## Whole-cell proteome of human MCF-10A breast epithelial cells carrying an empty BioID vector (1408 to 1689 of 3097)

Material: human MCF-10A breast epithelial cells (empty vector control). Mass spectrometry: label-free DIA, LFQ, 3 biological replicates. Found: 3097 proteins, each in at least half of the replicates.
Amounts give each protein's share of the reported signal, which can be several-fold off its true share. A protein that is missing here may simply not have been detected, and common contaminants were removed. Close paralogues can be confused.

N-alpha-acetyltransferase 50 (NAA50); 75 ppm
DnaJ homolog subfamily C member 8 (DNAJC8); 75 ppm
NADH-cytochrome b5 reductase 1 (CYB5R1); 75 ppm
Zinc finger RNA-binding protein (ZFR); 75 ppm
NADH dehydrogenase [ubiquinone] 1 alpha subcomplex subunit 13 (NDUFA13); 74 ppm
Prolyl 4-hydroxylase subunit alpha-1 (P4HA1); 74 ppm
RNA-binding protein 25 (RBM25); 74 ppm
Sorting nexin-1 (SNX1); 74 ppm
NADH dehydrogenase [ubiquinone] iron-sulfur protein 4, mitochondrial (NDUFS4); 74 ppm
Exportin-7 (XPO7); 74 ppm
CCAAT/enhancer-binding protein zeta (CEBPZ); 74 ppm
COP9 signalosome complex subunit 6 (COPS6); 73 ppm
Ethylmalonyl-CoA decarboxylase (ECHDC1); 73 ppm
CD2-associated protein (CD2AP); 73 ppm
Rho guanine nucleotide exchange factor 2 (ARHGEF2); 73 ppm
AH receptor-interacting protein (AIP); 73 ppm
Ubiquitin carboxyl-terminal hydrolase 9X (USP9X); 73 ppm
Bystin (BYSL); 73 ppm
Ribosome-recycling factor, mitochondrial (MRRF); 72 ppm
CD9 antigen (CD9); 72 ppm
Calcium-regulated heat-stable protein 1 (CARHSP1); 72 ppm
Lysosomal acid glucosylceramidase (GBA1); 72 ppm
Hexokinase-2 (HK2); 72 ppm
SRSF protein kinase 1 (SRPK1); 72 ppm
Low-density lipoprotein receptor (LDLR); 72 ppm
Serine/arginine-rich splicing factor 11 (SRSF11); 72 ppm
CD109 antigen (CD109); 72 ppm
Hydroxyacylglutathione hydrolase, mitochondrial (HAGH); 72 ppm
Plastin-1 (PLS1); 72 ppm
Vacuolar protein sorting-associated protein VTA1 homolog (VTA1); 72 ppm
NADPH:adrenodoxin oxidoreductase, mitochondrial (FDXR); 72 ppm
Helicase MOV-10 (MOV10); 71 ppm
Serine/threonine-protein phosphatase 2A activator (PTPA); 71 ppm
L-xylulose reductase (DCXR); 71 ppm
Small ribosomal subunit protein mS34 (MRPS34); 71 ppm
C-Jun-amino-terminal kinase-interacting protein 4 (SPAG9); 71 ppm
Enoyl-CoA delta isomerase 2 (ECI2); 71 ppm
Aflatoxin B1 aldehyde reductase member 2 (AKR7A2); 71 ppm
Density-regulated protein (DENR); 71 ppm
Complement C4-A (C4A/C4B); 71 ppm
Acetyl-coenzyme A synthetase, cytoplasmic (ACSS2); 71 ppm
Signal recognition particle receptor subunit alpha (SRPRA); 71 ppm
Vesicle-associated membrane protein 3 (VAMP3); 71 ppm
Erlin-2 (ERLIN2); 71 ppm
Vacuolar protein sorting-associated protein 29 (VPS29); 71 ppm
Spliceosome associated factor 3, U4/U6 recycling protein (SART3); 71 ppm
Protein MEMO1 (MEMO1); 71 ppm
Glutamine synthetase (GLUL); 70 ppm
Protein CutA (CUTA); 70 ppm
Phosphoribosyl pyrophosphate synthase-associated protein 2 (PRPSAP2); 70 ppm
Thioredoxin, mitochondrial (TXN2); 70 ppm
ATP-dependent RNA helicase DHX30 (DHX30); 70 ppm
Syndecan-1 (SDC1); 70 ppm
Insulin-like growth factor 2 mRNA-binding protein 3 (IGF2BP3); 70 ppm
Malignant T-cell-amplified sequence 1 (MCTS1); 70 ppm
Extended synaptotagmin-2 (ESYT2); 70 ppm
Cysteine-rich protein 2 (CRIP2); 70 ppm
Aminoacylase-1 (ACY1); 70 ppm
Replication protein A 32 kDa subunit (RPA2); 70 ppm
DCN1-like protein 5 (DCUN1D5); 70 ppm
mRNA turnover protein 4 homolog (MRTO4); 70 ppm
Acyl-coenzyme A thioesterase 9, mitochondrial (ACOT9); 69 ppm
DnaJ homolog subfamily A member 3, mitochondrial (DNAJA3); 69 ppm
Protein flightless-1 homolog (FLII); 69 ppm
DNA-directed RNA polymerases I and III subunit RPAC1 (POLR1C); 69 ppm
Protein phosphatase 1 regulatory subunit 7 (PPP1R7); 69 ppm
Nuclear factor NF-kappa-B p105 subunit (NFKB1); 69 ppm
DNA-directed RNA polymerase II subunit RPB2 (POLR2B); 69 ppm
E3 ubiquitin-protein ligase UHRF1 (UHRF1); 69 ppm
Transducin beta-like protein 3 (TBL3); 69 ppm
Ras-related protein Rab-1A (RAB1A); 69 ppm
H/ACA ribonucleoprotein complex subunit 1 (GAR1); 68 ppm
CCR4-NOT transcription complex subunit 1 (CNOT1); 68 ppm
Serine/arginine-rich splicing factor 9 (SRSF9); 68 ppm
DNA mismatch repair protein Msh6 (MSH6); 68 ppm
Large ribosomal subunit protein uL1m (MRPL1); 68 ppm
COP9 signalosome complex subunit 1 (GPS1); 68 ppm
Small nuclear ribonucleoprotein-associated proteins B and B' (SNRPB/SNRPN); 68 ppm
THO complex subunit 2 (THOC2); 68 ppm
Glutaredoxin-1 (GLRX); 68 ppm
Cytoplasmic dynein 1 light intermediate chain 2 (DYNC1LI2); 68 ppm
ATP-dependent clpX-like chaperone, mitochondrial (CLPX); 68 ppm
Signal recognition particle subunit SRP72 (SRP72); 68 ppm
Sorting nexin-3 (SNX3); 68 ppm
C-terminal-binding protein 1 (CTBP1); 68 ppm
Nuclear pore complex protein Nup205 (NUP205); 68 ppm
Importin subunit alpha-3 (KPNA4); 68 ppm
Interferon regulatory factor 6 (IRF6); 68 ppm
Small acidic protein (SMAP); 67 ppm
Small ribosomal subunit protein mS31 (MRPS31); 67 ppm
Small ubiquitin-related modifier 1 (SUMO1/SUMO1P1); 67 ppm
Peptidyl-prolyl cis-trans isomerase-like 1 (PPIL1); 67 ppm
1-phosphatidylinositol 4,5-bisphosphate phosphodiesterase beta-3 (PLCB3); 67 ppm
3-hydroxyisobutyrate dehydrogenase, mitochondrial (HIBADH); 67 ppm
Small ribosomal subunit protein mS22 (MRPS22); 67 ppm
Cadherin-1 (CDH1); 67 ppm
Secretory carrier-associated membrane protein 1 (SCAMP1); 67 ppm
Uroporphyrinogen decarboxylase (UROD); 67 ppm
Probable ATP-dependent RNA helicase DDX23 (DDX23); 67 ppm
Eukaryotic peptide chain release factor GTP-binding subunit ERF3B (GSPT2); 67 ppm
NudC domain-containing protein 1 (NUDCD1); 67 ppm
Nuclear pore complex protein Nup133 (NUP133); 67 ppm
Laminin subunit beta-3 (LAMB3); 66 ppm
Guanine nucleotide-binding protein G(i) subunit alpha-2 (GNAI2); 66 ppm
WD repeat-containing protein 43 (WDR43); 66 ppm
Vesicle-fusing ATPase (NSF); 66 ppm
Cytochrome c oxidase assembly factor 6 homolog (COA6); 66 ppm
U5 small nuclear ribonucleoprotein 40 kDa protein (SNRNP40); 65 ppm
ATP-dependent RNA helicase DDX54 (DDX54); 65 ppm
Crk-like protein (CRKL); 65 ppm
Dihydropyrimidinase-related protein 3 (DPYSL3); 65 ppm
Twinfilin-2 (TWF2); 65 ppm
Peptidyl-prolyl cis-trans isomerase H (PPIH); 65 ppm
Histone-lysine N-methyltransferase NSD3 (NSD3); 65 ppm
Tyrosine--tRNA ligase, mitochondrial (YARS2); 65 ppm
Nucleoporin p54 (NUP54); 65 ppm
Protein SCO1 homolog, mitochondrial (SCO1); 65 ppm
Interferon-induced, double-stranded RNA-activated protein kinase (EIF2AK2); 64 ppm
Peptidyl-prolyl cis-trans isomerase NIMA-interacting 1 (PIN1); 64 ppm
L-aminoadipate-semialdehyde dehydrogenase-phosphopantetheinyl transferase (AASDHPPT); 64 ppm
Sec1 family domain-containing protein 1 (SCFD1); 64 ppm
Nardilysin (NRDC); 64 ppm
DnaJ homolog subfamily C member 9 (DNAJC9); 64 ppm
Malectin (MLEC); 64 ppm
Signal transducing adapter molecule 1 (STAM); 64 ppm
Platelet-activating factor acetylhydrolase IB subunit beta (PAFAH1B1); 64 ppm
AP-2 complex subunit alpha-1 (AP2A1); 64 ppm
U3 small nucleolar RNA-associated protein 14 homolog A (UTP14A); 63 ppm
Putative divalent cation/proton antiporter TMEM165 (TMEM165); 63 ppm
UV excision repair protein RAD23 homolog A (RAD23A); 63 ppm
Rab3 GTPase-activating protein catalytic subunit (RAB3GAP1); 63 ppm
Tubulin-specific chaperone E (TBCE); 63 ppm
YTH domain-containing family protein 2 (YTHDF2); 63 ppm
Glucosamine-6-phosphate deaminase 1 (GNPDA1); 63 ppm
Pyridoxal-dependent decarboxylase domain-containing protein 1 (PDXDC1); 63 ppm
Ferrochelatase, mitochondrial (FECH); 63 ppm
ATP-dependent RNA helicase DDX39A (DDX39A); 62 ppm
Transmembrane 9 superfamily member 2 (TM9SF2); 62 ppm
Guanine nucleotide-binding protein G(s) subunit alpha isoforms XLas (GNAS); 62 ppm
26S proteasome non-ATPase regulatory subunit 10 (PSMD10); 62 ppm
Ribosomal RNA processing protein 1 homolog A (RRP1); 62 ppm
Glycerol-3-phosphate phosphatase (PGP); 62 ppm
Bifunctional 3'-phosphoadenosine 5'-phosphosulfate synthase 1 (PAPSS1); 62 ppm
Golgi apparatus protein 1 (GLG1); 62 ppm
Procollagen-lysine,2-oxoglutarate 5-dioxygenase 1 (PLOD1); 62 ppm
Oligoribonuclease, mitochondrial (REXO2); 62 ppm
Tyrosine-protein kinase BAZ1B (BAZ1B); 62 ppm
OCIA domain-containing protein 1 (OCIAD1); 62 ppm
PEST proteolytic signal-containing nuclear protein (PCNP); 62 ppm
Arf-GAP domain and FG repeat-containing protein 1 (AGFG1); 62 ppm
Protein LSM14 homolog A (LSM14A); 62 ppm
Coiled-coil-helix-coiled-coil-helix domain-containing protein 2 (CHCHD2/CHCHD2P9); 61 ppm
Laminin subunit beta-1 (LAMB1); 61 ppm
Acid ceramidase (ASAH1); 61 ppm
BAG family molecular chaperone regulator 3 (BAG3); 61 ppm
Nucleobindin-1 (NUCB1); 61 ppm
Ras-related protein Rab-6A (RAB6A); 61 ppm
Mitochondrial intermembrane space import and assembly protein 40 (CHCHD4); 61 ppm
Nucleolar protein 16 (NOP16); 61 ppm
AP-3 complex subunit beta-1 (AP3B1); 61 ppm
DNA mismatch repair protein Msh2 (MSH2); 61 ppm
AP-1 complex subunit mu-1 (AP1M1); 61 ppm
Sorting nexin-5 (SNX5); 61 ppm
U6 snRNA-associated Sm-like protein LSm5 (LSM5); 61 ppm
NEDD8-activating enzyme E1 regulatory subunit (NAE1); 61 ppm
Costars family protein ABRACL (ABRACL); 61 ppm
Protein phosphatase 1 regulatory subunit 14B (PPP1R14B); 60 ppm
U6 snRNA-associated Sm-like protein LSm8 (LSM8); 60 ppm
Pre-rRNA-processing protein TSR1 homolog (TSR1); 60 ppm
Ragulator complex protein LAMTOR1 (LAMTOR1); 60 ppm
Large ribosomal subunit protein mL63 (MRPL57); 60 ppm
Pre-mRNA-splicing factor SPF27 (BCAS2); 60 ppm
Zinc phosphodiesterase ELAC protein 2 (ELAC2); 60 ppm
UDP-glucose 4-epimerase (GALE); 59 ppm
Interferon-inducible double-stranded RNA-dependent protein kinase activator A (PRKRA); 59 ppm
Methylmalonyl-CoA mutase, mitochondrial (MMUT); 59 ppm
U6 snRNA-associated Sm-like protein LSm6 (LSM6); 59 ppm
COP9 signalosome complex subunit 5 (COPS5); 59 ppm
Adapter molecule crk (CRK); 59 ppm
Ribosomal protein eL42-like (RPL36AL/RPL36A); 58 ppm
Superkiller complex protein 8 (SKIC8); 58 ppm
Protein disulfide-isomerase TMX3 (TMX3); 58 ppm
LRP chaperone MESD (MESD); 58 ppm
Prostaglandin F2 receptor negative regulator (PTGFRN); 58 ppm
Protein FAM3C (FAM3C); 58 ppm
Elongation factor Ts, mitochondrial (TSFM); 58 ppm
Proteasome inhibitor PI31 subunit (PSMF1); 58 ppm
Bcl-2-like protein 13 (BCL2L13); 58 ppm
Regulation of nuclear pre-mRNA domain-containing protein 1B (RPRD1B); 58 ppm
Flotillin-1 (FLOT1); 58 ppm
Transport and Golgi organization protein 1 homolog (MIA3); 58 ppm
Transcription elongation factor SPT5 (SUPT5H); 58 ppm
Glucosamine 6-phosphate N-acetyltransferase (GNPNAT1); 58 ppm
Phosphatidylinositol-binding clathrin assembly protein (PICALM); 58 ppm
Guanine nucleotide-binding protein G(I)/G(S)/G(O) subunit gamma-12 (GNG12); 58 ppm
Protein NipSnap homolog 1 (NIPSNAP1); 57 ppm
Cleavage and polyadenylation specificity factor subunit 5 (NUDT21); 57 ppm
Aspartyl aminopeptidase (DNPEP); 57 ppm
Pirin (PIR); 57 ppm
CD166 antigen (ALCAM); 57 ppm
Ubiquitin-fold modifier-conjugating enzyme 1 (UFC1); 57 ppm
Ubiquitin-conjugating enzyme E2 variant 1 (UBE2V1); 57 ppm
N-acetylglucosamine-6-sulfatase (GNS); 57 ppm
Nuclear pore complex protein Nup153 (NUP153); 57 ppm
TP53-binding protein 1 (TP53BP1); 57 ppm
Thiosulfate sulfurtransferase (TST); 57 ppm
Sterol-4-alpha-carboxylate 3-dehydrogenase, decarboxylating (NSDHL); 57 ppm
Methylosome subunit pICln (CLNS1A); 57 ppm
Palmitoyl-protein thioesterase 1 (PPT1); 57 ppm
DNA fragmentation factor subunit alpha (DFFA); 57 ppm
Elongator complex protein 1 (ELP1); 56 ppm
Proline-, glutamic acid- and leucine-rich protein 1 (PELP1); 56 ppm
Hydroxysteroid dehydrogenase-like protein 2 (HSDL2); 56 ppm
CDGSH iron-sulfur domain-containing protein 2 (CISD2); 56 ppm
ATPase GET3 (GET3); 56 ppm
Oxygen-dependent coproporphyrinogen-III oxidase, mitochondrial (CPOX); 56 ppm
Monofunctional C1-tetrahydrofolate synthase, mitochondrial (MTHFD1L); 56 ppm
Large ribosomal subunit protein mL49 (MRPL49); 56 ppm
Cathepsin Z (CTSZ); 56 ppm
Hepatocyte growth factor-regulated tyrosine kinase substrate (HGS); 56 ppm
Cullin-1 (CUL1); 56 ppm
NADH dehydrogenase [ubiquinone] 1 alpha subcomplex subunit 7 (NDUFA7); 56 ppm
Nuclear pore complex protein Nup50 (NUP50); 56 ppm
Persulfide dioxygenase ETHE1, mitochondrial (ETHE1); 56 ppm
U3 small nucleolar ribonucleoprotein protein MPP10 (MPHOSPH10); 56 ppm
Pyrroline-5-carboxylate reductase 2 (PYCR2); 55 ppm
Small ribosomal subunit protein mS23 (MRPS23); 55 ppm
Galectin-3-binding protein (LGALS3BP); 55 ppm
Rho GDP-dissociation inhibitor 2 (ARHGDIB); 55 ppm
PRKC apoptosis WT1 regulator protein (PAWR); 55 ppm
Pyridoxal phosphate homeostasis protein (PLPBP); 55 ppm
Dynein axonemal assembly factor 5 (DNAAF5); 55 ppm
DnaJ homolog subfamily C member 2 (DNAJC2); 55 ppm
Filamin-binding LIM protein 1 (FBLIM1); 55 ppm
Uridine phosphorylase 1 (UPP1); 55 ppm
V-type proton ATPase subunit E 1 (ATP6V1E1); 55 ppm
Metaxin-1 (MTX1); 55 ppm
Pericentrin (PCNT); 55 ppm
Ribosomal protein S6 kinase alpha-3 (RPS6KA3); 55 ppm
Condensin complex subunit 1 (NCAPD2); 55 ppm
Zinc finger Ran-binding domain-containing protein 2 (ZRANB2); 55 ppm
Diacylglycerol kinase alpha (DGKA); 54 ppm
MYG1 exonuclease (MYG1); 54 ppm
ATP-binding cassette sub-family F member 2 (ABCF2); 54 ppm
Ras-related protein Rab-21 (RAB21); 54 ppm
Xaa-Pro dipeptidase (PEPD); 54 ppm
Unconventional myosin-VI (MYO6); 54 ppm
Prostaglandin E synthase 2 (PTGES2); 54 ppm
Fermitin family homolog 2 (FERMT2); 54 ppm
Kynurenine--oxoglutarate transaminase 3 (KYAT3); 54 ppm
Sideroflexin-3 (SFXN3); 54 ppm
Diphosphomevalonate decarboxylase (MVD); 53 ppm
Plasma membrane calcium-transporting ATPase 1 (ATP2B1); 53 ppm
Inactive tyrosine-protein kinase 7 (PTK7); 53 ppm
E3 ubiquitin-protein ligase CHIP (STUB1); 53 ppm
ATP-dependent RNA helicase SUPV3L1, mitochondrial (SUPV3L1); 53 ppm
Acireductone dioxygenase (ADI1); 53 ppm
Nck-associated protein 1 (NCKAP1); 53 ppm
Transcriptional repressor p66-beta (GATAD2B); 53 ppm
Serine/threonine-protein phosphatase 1 regulatory subunit 10 (PPP1R10); 53 ppm
ATP-binding cassette sub-family D member 3 (ABCD3); 53 ppm
Inhibitor of nuclear factor kappa-B kinase-interacting protein (IKBIP); 53 ppm
Neudesin (NENF); 53 ppm
Palmitoyl-protein thioesterase ABHD10, mitochondrial (ABHD10); 53 ppm
RNA-binding protein 26 (RBM26); 53 ppm
5'-AMP-activated protein kinase catalytic subunit alpha-1 (PRKAA1); 53 ppm
Junctional adhesion molecule A (F11R); 52 ppm
Glycine cleavage system H protein, mitochondrial (GCSH); 52 ppm
ATP synthase F(0) complex subunit f, mitochondrial (ATP5MF); 52 ppm
Histone H1.10 (H1-10); 52 ppm
Mucin-1 (MUC1); 52 ppm
Heterogeneous nuclear ribonucleoprotein H2 (HNRNPH2); 52 ppm
Tyrosine-protein phosphatase non-receptor type 1 (PTPN1); 52 ppm
Transmembrane 9 superfamily member 4 (TM9SF4); 52 ppm
Focal adhesion kinase 1 (PTK2); 52 ppm
Muscleblind-like protein 1 (MBNL1); 52 ppm
Acylglycerol kinase, mitochondrial (AGK); 52 ppm
OCIA domain-containing protein 2 (OCIAD2); 52 ppm
Thymidine phosphorylase (TYMP); 52 ppm
Polypeptide N-acetylgalactosaminyltransferase 2 (GALNT2); 52 ppm
Ras-related protein Rap-2c (RAP2C); 52 ppm
NudC domain-containing protein 2 (NUDCD2); 52 ppm